# ugt-50 – Putative UDP-glucuronosyltransferase ugt-50, Caenorhabditis elegans

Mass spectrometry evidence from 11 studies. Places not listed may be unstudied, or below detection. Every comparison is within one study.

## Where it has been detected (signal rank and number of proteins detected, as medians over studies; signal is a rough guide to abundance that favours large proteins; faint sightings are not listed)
  intestine: #1300 of 2100 (1 study)
  whole body: #2400 of 5200 (2 studies, 1700 to 3100)
  young adult: #3300 of 4900 (1 study)
  whole animal: #3600 of 5500 (2 studies, 3400 to 3700)
  whole organism: #3500 of 5300 (1 study)
  L4 larva: #4200 of 6000 (1 study)

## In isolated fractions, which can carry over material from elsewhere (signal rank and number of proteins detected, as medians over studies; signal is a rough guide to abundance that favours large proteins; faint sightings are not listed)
  L4 larva, mitochondria: #1600 of 5900 (1 study)

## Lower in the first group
  UV-B (60 mJ/cm2, 6 h) vs mock treatment, in whole L1 larvae of Caenorhabditis elegans (wild type N2): 2.4× (n=5)
  UV-B (60 mJ/cm2, 6 h) vs mock treatment, in whole L1 larvae of Caenorhabditis elegans lin-52(n771) mutants: 3.1× (n=5)
  day 6 vs day 0, wild type, in insoluble protein aggregates from Caenorhabditis elegans: quantified only in wt D0 (n=3)
  adult day 12 vs adult day 2, both control RNAi, in whole adult Caenorhabditis elegans worms fed E. coli HT115: 2.3× (n=5)

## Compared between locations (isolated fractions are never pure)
  gonad vs intestine, single-worm tissue, in Caenorhabditis elegans: quantified only in intestine, 1 worm (n=6)
  gonad vs intestine, tissue pooled from five worms, in Caenorhabditis elegans: quantified only in intestine, 5 worms (n=4)
  gonad vs intestine, in Caenorhabditis elegans: quantified only in intestine (n=3)